## Os06g0699900 26S proteasome non-ATPase regulatory subunit 2 homolog in Oryza sativa

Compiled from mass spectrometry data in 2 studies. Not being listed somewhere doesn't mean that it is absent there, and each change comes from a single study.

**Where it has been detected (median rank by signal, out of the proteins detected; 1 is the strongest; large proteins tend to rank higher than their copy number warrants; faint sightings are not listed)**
seedling | #390 of 4200 (1 study)
shoot | #1200 of 4300 (1 study)
shoot (Oryza sativa with Rhizoctonia solani) | #1200 of 4300 (1 study)